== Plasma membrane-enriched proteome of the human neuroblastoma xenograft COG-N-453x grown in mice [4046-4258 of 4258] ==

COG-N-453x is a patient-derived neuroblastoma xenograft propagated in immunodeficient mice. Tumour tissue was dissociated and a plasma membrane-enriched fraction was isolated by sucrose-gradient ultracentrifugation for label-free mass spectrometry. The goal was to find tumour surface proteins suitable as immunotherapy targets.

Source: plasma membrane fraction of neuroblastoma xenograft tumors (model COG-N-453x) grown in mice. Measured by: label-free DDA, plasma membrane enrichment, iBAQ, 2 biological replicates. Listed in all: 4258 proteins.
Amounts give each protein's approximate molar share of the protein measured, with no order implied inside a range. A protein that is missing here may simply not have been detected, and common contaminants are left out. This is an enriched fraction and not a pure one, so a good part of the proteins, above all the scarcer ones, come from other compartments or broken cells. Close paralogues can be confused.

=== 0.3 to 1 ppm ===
- ABCB4 (Phosphatidylcholine translocator ABCB4); known location: cell membrane and apical cell membrane
- ABCB8 (Mitochondrial potassium channel ATP-binding subunit); known location: mitochondrion
- ABCC10 (ATP-binding cassette sub-family C member 10); known location: cell membrane and basolateral cell membrane
- ADAMTS2 (A disintegrin and metalloproteinase with thrombospondin motifs 2); known location: secreted and extracellular space
- ADAR (Double-stranded RNA-specific adenosine deaminase); known location: cytoplasm and nucleus
- ADCY3 (Adenylate cyclase type 3); known location: cell membrane and cytoplasm
- AFG2A (ATPase family gene 2 protein homolog A); known location: cytoplasm and mitochondrion
- AKAP13 (A-kinase anchor protein 13); known location: cytoplasm and cytosol
- AKAP9 (A-kinase anchor protein 9); known location: Golgi and cytoplasm
- ANGPTL2 (Angiopoietin-related protein 2); known location: secreted
- ARAP3 (Arf-GAP with Rho-GAP domain, ANK repeat and PH domain-containing protein 3); known location: cytoplasm and cytoskeleton
- ARHGAP39 (Rho GTPase-activating protein 39); known location: nucleus
- ARHGEF12 (Rho guanine nucleotide exchange factor 12); known location: cytoplasm and membrane
- ASAP2 (Arf-GAP with SH3 domain, ANK repeat and PH domain-containing protein 2); known location: cytoplasm and Golgi
- ASCC3 (Activating signal cointegrator 1 complex subunit 3); known location: nucleus and cytoplasm
- ATG16L1 (Autophagy-related protein 16-1); known location: cytoplasm and preautophagosomal structure membrane
- ATP2A1 (Sarcoplasmic/endoplasmic reticulum calcium ATPase 1); known location: endoplasmic reticulum and sarcoplasmic reticulum membrane
- ATRX (Transcriptional regulator ATRX); known location: nucleus and chromosome
- ATXN2L (Ataxin-2-like protein); known location: membrane and cytoplasm
- BLTP2 (Bridge-like lipid transfer protein family member 2); known location: cell membrane and endoplasmic reticulum
- BNIP3 (BCL2/adenovirus E1B 19 kDa protein-interacting protein 3); known location: mitochondrion
- BRD3 (Bromodomain-containing protein 3); known location: nucleus and chromosome
- C8B (Complement component C8 beta chain); known location: secreted and target cell membrane
- CARMIL2 (Capping protein, Arp2/3 and myosin-I linker protein 2); known location: cytoplasm and cytoskeleton
- CCDC88C (Protein Daple); known location: cytoplasm and cell junction
- CDC27 (Cell division cycle protein 27 homolog); known location: nucleus and cytoplasm
- CDR2 (Cerebellar degeneration-related protein 2)
- CEMIP2 (Cell surface hyaluronidase CEMIP2); known location: cell membrane
- CENPF (Centromere protein F); known location: cytoplasm and perinuclear region
- CEP131 (Centrosomal protein of 131 kDa); known location: cytoplasm and cytoskeleton
- CHPF (Chondroitin sulfate synthase 2); known location: Golgi and cytoplasm
- CHTF18 (Chromosome transmission fidelity protein 18 homolog); known location: nucleus
- CIP2A (Protein CIP2A); known location: cytoplasm and chromosome
- CNTN6 (Contactin-6); known location: cell membrane
- CPSF7 (Cleavage and polyadenylation specificity factor subunit 7); known location: nucleus and cytoplasm
- CRACD (Capping protein-inhibiting regulator of actin dynamics); known location: cytoplasm and cytosol
- DCBLD2 (Discoidin, CUB and LCCL domain-containing protein 2); known location: membrane
- DDX24 (ATP-dependent RNA helicase DDX24); known location: cytoplasm and nucleus
- DDX42 (ATP-dependent RNA helicase DDX42); known location: cytoplasm and nucleus
- DDX52 (Probable ATP-dependent RNA helicase DDX52); known location: nucleus and nucleolus
- DHX36 (ATP-dependent DNA/RNA helicase DHX36); known location: nucleus and cytoplasm
- DHX38 (Pre-mRNA-splicing factor ATP-dependent RNA helicase PRP16); known location: nucleus
- DIDO1 (Death-inducer obliterator 1); known location: cytoplasm and nucleus
- DLG3 (Disks large homolog 3)
- DOCK10 (Dedicator of cytokinesis protein 10); known location: nucleus and cytoplasm
- DOCK4 (Dedicator of cytokinesis protein 4); known location: cell membrane and cell projection
- DYNC2H1 (Cytoplasmic dynein 2 heavy chain 1); known location: cytoplasm and cytoskeleton
- ECT2 (Protein ECT2); known location: nucleus and cytoplasm
- EHMT2 (Histone-lysine N-methyltransferase EHMT2); known location: nucleus and chromosome
- ELAC2 (Zinc phosphodiesterase ELAC protein 2); known location: mitochondrion and nucleus
- ELOA (Elongin-A); known location: nucleus
- EML5 (Echinoderm microtubule-associated protein-like 5); known location: cytoplasm and cytoskeleton
- EPHA2 (Ephrin type-A receptor 2); known location: cell membrane and cell projection
- ERCC4 (DNA repair endonuclease XPF); known location: nucleus and chromosome
- ERCC6L (DNA excision repair protein ERCC-6-like); known location: chromosome and centromere
- ERICH3 (Glutamate-rich protein 3); known location: cell projection and cilium
- EXOC6 (Exocyst complex component 6); known location: cytoplasm and perinuclear region
- EXOSC10 (Exosome complex component 10); known location: cytoplasm and nucleus
- FAM120A (Constitutive coactivator of PPAR-gamma-like protein 1); known location: cytoplasm and cell membrane
- FAM193A (Protein FAM193A)
- FANCI (Fanconi anemia group I protein); known location: nucleus and cytoplasm
- FAR1 (Fatty acyl-CoA reductase 1); known location: peroxisome
- FASTKD5 (FAST kinase domain-containing protein 5, mitochondrial); known location: mitochondrion
- FERMT3 (Fermitin family homolog 3); known location: cell projection and podosome
- FIP1L1 (Pre-mRNA 3'-end-processing factor FIP1); known location: nucleus
- FMN2 (Formin-2); known location: cytoplasm and cytoskeleton
- FNDC3B (Fibronectin type III domain-containing protein 3B); known location: membrane
- GCLC (Glutamate--cysteine ligase catalytic subunit)
- GGA1 (ADP-ribosylation factor-binding protein GGA1); known location: Golgi and endosome membrane
- GLMN (Glomulin)
- GOLGA3 (Golgin subfamily A member 3); known location: cytoplasm and Golgi
- GRK5 (G protein-coupled receptor kinase 5); known location: cytoplasm and nucleus
- GTF2E1 (General transcription factor IIE subunit 1); known location: nucleus
- HEATR5B (HEAT repeat-containing protein 5B); known location: cytoplasm and perinuclear region
- HERC4 (Probable E3 ubiquitin-protein ligase HERC4); known location: cytoplasm and cytosol
- HLTF (Helicase-like transcription factor); known location: cytoplasm and nucleus
- HSPA4L (Heat shock 70 kDa protein 4L); known location: cytoplasm and nucleus
- IDE (Insulin-degrading enzyme); known location: cytoplasm and cytosol
- IL6ST (Interleukin-6 receptor subunit beta); known location: cell membrane and secreted
- INF2 (Inverted formin-2); known location: cytoplasm and perinuclear region
- INPP4A (Inositol polyphosphate-4-phosphatase type I A); known location: early endosome membrane and recycling endosome membrane
- JAG2 (Protein jagged-2); known location: membrane
- KBTBD6 (Kelch repeat and BTB domain-containing protein 6); known location: cytoplasm and nucleus
- KIAA0319L (Dyslexia-associated protein KIAA0319-like protein); known location: cytoplasmic granule membrane and Golgi
- KIF13B (Kinesin-like protein KIF13B); known location: cytoplasm and cytoskeleton
- KIF15 (Kinesin-like protein KIF15); known location: cytoplasm and cytoskeleton
- KIF4A (Chromosome-associated kinesin KIF4A); known location: nucleus and cytoplasm
- KIFAP3 (Kinesin-associated protein 3)
- LARP7 (La-related protein 7); known location: nucleus and nucleoplasm
- LRBA (Lipopolysaccharide-responsive and beige-like anchor protein); known location: cell membrane and endoplasmic reticulum
- LRP12 (Low-density lipoprotein receptor-related protein 12); known location: membrane and coated pit
- LRP5 (Low-density lipoprotein receptor-related protein 5); known location: membrane and endoplasmic reticulum
- LRP6 (Low-density lipoprotein receptor-related protein 6); known location: cell membrane and endoplasmic reticulum
- LTN1 (E3 ubiquitin-protein ligase listerin); known location: cytoplasm and cytosol
- MAP7D1 (MAP7 domain-containing protein 1); known location: cytoplasm and cytoskeleton
- MAP7D2 (MAP7 domain-containing protein 2); known location: cytoplasm and cytoskeleton
- MCF2L (Guanine nucleotide exchange factor DBS); known location: cytoplasm and cell membrane
- MDGA1 (MAM domain-containing glycosylphosphatidylinositol anchor protein 1); known location: cell membrane
- MEGF8 (Multiple epidermal growth factor-like domains protein 8); known location: membrane
- METTL13 (eEF1A lysine and N-terminal methyltransferase); known location: cytoplasm and nucleus
- MFSD6 (Major facilitator superfamily domain-containing protein 6); known location: membrane
- MMS19 (MMS19 nucleotide excision repair protein homolog); known location: nucleus and cytoplasm
- MPRIP (Myosin phosphatase Rho-interacting protein); known location: cytoplasm and cytoskeleton
- MTARC2 (Mitochondrial amidoxime reducing component 2); known location: mitochondrion and peroxisome
- MTCL2 (Microtubule cross-linking factor 2); known location: cytoplasm and cytoskeleton
- MYO18A (Unconventional myosin-XVIIIa); known location: Golgi and cytoplasm
- N4BP1 (NEDD4-binding protein 1); known location: cytoplasm and cytosol
- NAV1 (Neuron navigator 1); known location: cytoplasm and cytoskeleton
- NEDD1 (Protein NEDD1); known location: cytoplasm and cytoskeleton
- NEFM (Neurofilament medium polypeptide); known location: cytoplasm and cytoskeleton
- NF1 (Neurofibromin); known location: nucleus and nucleolus
- NFASC (Neurofascin); known location: cell membrane and cell junction
- NOS3 (Nitric oxide synthase 3); known location: cell membrane and membrane
- NPEPL1 (Probable aminopeptidase NPEPL1)
- NRXN1 (Neurexin-1); known location: presynaptic cell membrane
- NRXN2 (Neurexin-2); known location: presynaptic cell membrane
- NUP153 (Nuclear pore complex protein Nup153); known location: nucleus and nuclear pore complex
- NYNRIN (Protein NYNRIN); known location: membrane
- OGA (Protein O-GlcNAcase); known location: nucleus and cytoplasm
- PC (Pyruvate carboxylase, mitochondrial); known location: mitochondrion
- PDE10A (cAMP and cAMP-inhibited cGMP 3',5'-cyclic phosphodiesterase 10A); known location: cytoplasm and cytosol
- PDE3B (cGMP-inhibited 3',5'-cyclic phosphodiesterase 3B); known location: membrane
- PDE4DIP (Myomegalin); known location: Golgi and cytoplasm
- PHIP (PH-interacting protein); known location: nucleus
- PIK3C3 (Phosphatidylinositol 3-kinase catalytic subunit type 3); known location: midbody and late endosome
- PIK3R4 (Phosphoinositide 3-kinase regulatory subunit 4); known location: late endosome and cytoplasmic vesicle
- PLK1 (Serine/threonine-protein kinase PLK1); known location: nucleus and chromosome
- PLXND1 (Plexin-D1); known location: cell membrane and cell projection
- POLN (DNA polymerase nu); known location: nucleus
- POLR1B (DNA-directed RNA polymerase I subunit RPA2); known location: nucleus and nucleolus
- POLR3C (DNA-directed RNA polymerase III subunit RPC3); known location: nucleus
- POP1 (Ribonucleases P/MRP protein subunit POP1); known location: nucleus and nucleolus
- PPP1R9A (Neurabin-1); known location: cytoplasm and cytoskeleton
- PPP6R1 (Serine/threonine-protein phosphatase 6 regulatory subunit 1); known location: cytoplasm
- PREPL (Prolyl endopeptidase-like); known location: cytoplasm and cytosol
- PRKD2 (Serine/threonine-protein kinase D2); known location: cytoplasm and cell membrane
- PRRC2C (Protein PRRC2C); known location: cytoplasm and stress granule
- PSME4 (Proteasome activator complex subunit 4); known location: cytoplasm and cytosol
- RABGGTA (Geranylgeranyl transferase type-2 subunit alpha)
- RADIL (Ras-associating and dilute domain-containing protein)
- RNGTT (mRNA-capping enzyme); known location: nucleus
- ROBO2 (Roundabout homolog 2); known location: membrane
- RPAP1 (RNA polymerase II-associated protein 1); known location: nucleus
- RSF1 (Remodeling and spacing factor 1); known location: nucleus
- RTTN (Rotatin); known location: cytoplasm and cytoskeleton
- SBF1 (Myotubularin-related protein 5); known location: cytoplasm and perinuclear region
- SCN7A (Sodium channel protein type 7 subunit alpha); known location: cell membrane
- SCYL1 (N-terminal kinase-like protein); known location: cytoplasm and cytoskeleton
- SLC27A2 (Long-chain fatty acid transport protein 2); known location: endoplasmic reticulum and peroxisome
- SLC6A17 (Sodium-dependent neutral amino acid transporter SLC6A17); known location: cytoplasmic vesicle and secretory vesicle
- SMG8 (Nonsense-mediated mRNA decay factor SMG8)
- SPATS2L (SPATS2-like protein); known location: cytoplasm and nucleus
- SYMPK (Symplekin); known location: cytoplasm and cytoskeleton
- SYNE1 (Nesprin-1); known location: nucleus and cytoplasm
- TANC1 (Protein TANC1); known location: postsynaptic density
- TBK1 (Serine/threonine-protein kinase TBK1); known location: cytoplasm
- TELO2 (Telomere length regulation protein TEL2 homolog); known location: cytoplasm and membrane
- TLE3 (Transducin-like enhancer protein 3); known location: nucleus
- TMEM260 (Protein O-mannosyl-transferase TMEM260); known location: endoplasmic reticulum and membrane
- TNKS1BP1 (182 kDa tankyrase-1-binding protein); known location: nucleus and cytoplasm
- TRAF2 (TNF receptor-associated factor 2); known location: cytoplasm
- TRAFD1 (TRAF-type zinc finger domain-containing protein 1)
- TRAPPC11 (Trafficking protein particle complex subunit 11); known location: Golgi
- TRIM3 (Tripartite motif-containing protein 3); known location: cytoplasm and early endosome
- TRIM33 (E3 ubiquitin-protein ligase TRIM33); known location: nucleus
- UHRF1 (E3 ubiquitin-protein ligase UHRF1); known location: nucleus
- USP15 (Ubiquitin carboxyl-terminal hydrolase 15); known location: cytoplasm and nucleus
- USP48 (Ubiquitin carboxyl-terminal hydrolase 48); known location: cytoplasm and nucleus
- USP9Y (Ubiquitin carboxyl-terminal hydrolase 9Y)
- UTRN (Utrophin); known location: postsynaptic cell membrane and cytoplasm
- VAC14 (Protein VAC14 homolog); known location: endosome membrane and microsome membrane
- WDR36 (WD repeat-containing protein 36); known location: nucleus and nucleolus
- XPO4 (Exportin-4); known location: cytoplasm and nucleus
- ZC3H18 (Zinc finger CCCH domain-containing protein 18); known location: nucleus
- ZDBF2 (DBF4-type zinc finger-containing protein 2)
- ZNF512B (Zinc finger protein 512B); known location: nucleus
- ZNF598 (E3 ubiquitin-protein ligase ZNF598); known location: cytoplasm and cytosol

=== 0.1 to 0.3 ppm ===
- AGRN (Agrin); known location: secreted and extracellular space
- ARAF (Serine/threonine-protein kinase A-Raf)
- ARHGAP21 (Rho GTPase-activating protein 21); known location: Golgi and cell junction
- ARID2 (AT-rich interactive domain-containing protein 2); known location: nucleus
- ATP9B (Probable phospholipid-transporting ATPase IIB); known location: Golgi
- BUB1B (Mitotic checkpoint serine/threonine-protein kinase BUB1 beta); known location: cytoplasm and nucleus
- DENND4A (C-myc promoter-binding protein); known location: nucleus
- DGKG (Diacylglycerol kinase gamma); known location: membrane and cytoplasm
- DHX57 (Putative ATP-dependent RNA helicase DHX57)
- DIP2B (Disco-interacting protein 2 homolog B); known location: cell projection and dendrite
- DSP (Desmoplakin); known location: cell junction and desmosome
- FAM91A1 (Protein FAM91A1); known location: Golgi and cytoplasmic vesicle
- FRY (Protein furry homolog); known location: cytoplasm and cytoskeleton
- HECTD4 (Probable E3 ubiquitin-protein ligase HECTD4); known location: membrane
- HIP1R (Huntingtin-interacting protein 1-related protein); known location: cytoplasm and perinuclear region
- ITPR3 (Inositol 1,4,5-trisphosphate-gated calcium channel ITPR3); known location: endoplasmic reticulum and cytoplasmic vesicle
- MADD (MAP kinase-activating death domain protein); known location: cell membrane and cytoplasm
- MED12 (Mediator of RNA polymerase II transcription subunit 12); known location: nucleus
- NEFL (Neurofilament light polypeptide); known location: cell projection and axon
- NSD2 (Histone-lysine N-methyltransferase NSD2); known location: nucleus and chromosome
- PIKFYVE (1-phosphatidylinositol 3-phosphate 5-kinase); known location: endosome membrane and early endosome membrane
- PLCB1 (1-phosphatidylinositol 4,5-bisphosphate phosphodiesterase beta-1); known location: nucleus and cytoplasm
- PRRC2A (Protein PRRC2A); known location: cytoplasm and nucleus
- PTCH1 (Protein patched homolog 1); known location: cell membrane
- PTPRD (Receptor-type tyrosine-protein phosphatase delta); known location: membrane
- SIPA1L1 (Signal-induced proliferation-associated 1-like protein 1); known location: cytoplasm and cytoskeleton
- SLC35B4 (Nucleotide sugar transporter SLC35B4); known location: endoplasmic reticulum
- SOS1 (Son of sevenless homolog 1)
- SPTBN4 (Spectrin beta chain, non-erythrocytic 4); known location: cytoplasm and cytoskeleton
- SRRM2 (Serine/arginine repetitive matrix protein 2); known location: nucleus
- TUBGCP5 (Gamma-tubulin complex component 5); known location: cytoplasm and cytoskeleton
- UBR3 (E3 ubiquitin-protein ligase UBR3); known location: membrane
- VWA8 (von Willebrand factor A domain-containing protein 8); known location: mitochondrion and peroxisome
- ZNF638 (Zinc finger protein 638); known location: nucleus

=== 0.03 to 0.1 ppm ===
- RIF1 (Telomere-associated protein RIF1); known location: nucleus and chromosome

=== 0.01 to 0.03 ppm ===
- CAND2 (Cullin-associated NEDD8-dissociated protein 2); known location: nucleus